## Gallus gallus MVP, Major vault protein

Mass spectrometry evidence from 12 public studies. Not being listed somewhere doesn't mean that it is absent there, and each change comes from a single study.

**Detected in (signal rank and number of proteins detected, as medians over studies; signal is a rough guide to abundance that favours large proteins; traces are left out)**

bursa of Fabricius (Gallus gallus with Reticuloendotheliosis virus); #130 of 5600 (1 study)
DT40 cells; #470 of 5100 (2 studies, 390 to 550)
egg tooth; #290 of 1400 (1 study)
DF-1 cells; #500 of 2800 (1 study)
DF-1 cells (Gallus gallus with Infectious bursal disease virus); #610 of 2900 (1 study)
embryonic fibroblasts; #640 of 2300 (1 study)
liver; #850 of 3300 (2 studies, 590 to 1100)
upper beak epithelium; #720 of 1500 (1 study)
midbrain; #1500 of 5800 (1 study)
skeletal muscle; #690 of 1000 (1 study)
chondrogenic micromass culture; #2100 of 5900 (1 study)
brain; #3400 of 6300 (1 study)

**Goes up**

day 15 vs day 1 of chondrogenic culture, in chondrogenic micromass cultures from chicken embryonic limb bud chondroprogenitor cells: 3.5× (n=3)
day 6 vs day 1 of chondrogenic culture, in chondrogenic micromass cultures from chicken embryonic limb bud chondroprogenitor cells: 3.1× (n=3)

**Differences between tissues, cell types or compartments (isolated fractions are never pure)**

migrasomes (collagen) vs cell body, in Gallus gallus embryo cells: 1.6× lower (n=3)
migrasomes (trypsin) vs cell body, in Gallus gallus embryo cells: 1.6× lower (n=2)